## Lrrfip1, Leucine-rich repeat flightless-interacting protein 1 in Rattus norvegicus [Q66HF9]

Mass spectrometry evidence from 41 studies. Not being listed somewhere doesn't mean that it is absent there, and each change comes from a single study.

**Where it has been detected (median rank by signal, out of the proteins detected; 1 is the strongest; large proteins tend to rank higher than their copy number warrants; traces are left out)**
- cardiac fibroblasts — #480 of 2800 (1 study)
- NR8383 macrophages — #510 of 1300 (1 study)
- cardiomyocytes — #870 of 3500 (4 studies, 610 to 890)
- Sertoli cells — #1000 of 4400 (1 study)
- atrial cardiomyocytes — #1100 of 4400 (1 study)
- C6 cells — #590 of 1300 (1 study)
- submandibular gland — #1600 of 4700 (1 study)
- primitive heart tube — #2000 of 7100 (1 study)
- thymus — #1500 of 3800 (1 study)
- R28 cells — #1600 of 4200 (1 study)
- cardiomyocyte-neuron co-culture — #1200 of 2500 (1 study)
- spleen — #1300 of 2600 (1 study)
- heart primordium — #2100 of 7200 (1 study)
- NR8383 cells — #1600 of 3700 (2 studies, 570 to 2700)
- neurointermediate lobe of pituitary — #2300 of 7400 (2 studies, 1900 to 2800)
- lung — #2200 of 5100 (3 studies, 1800 to 2600)
- heart — #2300 of 5400 (4 studies, 690 to 4400)
- bone marrow mesenchymal stromal cells — #2900 of 7300 (1 study)
- glomerulus — #2700 of 6200 (1 study)
- lateral septum — #2100 of 3800 (1 study)
- cerebellum molecular layer — #2600 of 5100 (1 study)
- cerebellar white matter — #2600 of 4900 (1 study)
- prostate — #2300 of 3900 (1 study)
- hippocampus — #3500 of 8000 (3 studies, 3200 to 4400)
- liver — #2300 of 3500 (5 studies, 1500 to 3100)
- kidney — #3700 of 7600 (2 studies, 3400 to 4100)
- spinal cord — #4000 of 7100 (1 study)
- INS-1E cells — #5200 of 10000 (1 study)
- kidney tubules — #4000 of 5900 (1 study)
- left atrium — #3900 of 5600 (1 study)

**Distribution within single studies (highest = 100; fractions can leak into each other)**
- fractions of INS-1E cells: cytoplasm 100, nucleus 45, membranes 23, whole 21

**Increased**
- ZSF1 obese HFpEF vs WKY control — liver of rats — 2-fold (n=5)

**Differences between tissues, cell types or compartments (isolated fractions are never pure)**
- cardiac fibroblasts vs cardiomyocytes — Rattus norvegicus — 2.2-fold higher (n=3)
- defect callus with scaffold vs contralateral bone, diabetic rats, 21 days — femoral bone tissue of rats — 1.3-fold higher (n=4)
- cytoplasm vs total lysate — Rattus norvegicus INS-1E cells — 3.2-fold higher (n=3)
- nucleus vs total lysate — Rattus norvegicus INS-1E cells — 2-fold higher (n=3)
- tubules vs glomeruli, after ex vivo perifusion — Rattus norvegicus — 3.5-fold lower (n=3)
- lung vs kidney — Rattus norvegicus — 2.6-fold higher (n=4)

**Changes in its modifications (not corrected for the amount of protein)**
- S92 phosphorylation (Q66HF9): aripiprazole vs untreated — differentiated rat L6 myotubes — quantified only in aripiprazole (n=4)